**Beta-D-xylosidase 4 (LOC100279996), Zea mays**

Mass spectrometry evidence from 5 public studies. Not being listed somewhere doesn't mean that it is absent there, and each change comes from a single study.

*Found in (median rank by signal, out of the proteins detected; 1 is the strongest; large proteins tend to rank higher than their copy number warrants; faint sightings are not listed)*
leaf: no. 840 of 1500 (3 studies, 610 to 1100)
root: no. 880 of 1600 (4 studies, 260 to 3400)

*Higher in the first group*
live vs autoclaved Andropogon inoculum, both under drought — roots of greenhouse-grown maize plants inoculated with Andropogon virginicus soil rhizobiota — 2.3-fold (n=3)
live vs autoclaved Andropogon inoculum, both under ambient moisture — roots of greenhouse-grown maize plants inoculated with Andropogon virginicus soil rhizobiota — 3-fold (n=3)

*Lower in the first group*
PEG osmotic stress vs control in tolerant line — leaves of popcorn maize seedlings of the osmotic-tolerant inbred line 1824-2 — 2-fold (n=3)
PEG osmotic stress vs control in sensitive line — leaves of popcorn maize seedlings of the osmotic-sensitive inbred line 1877-3 — 2.7-fold (n=3)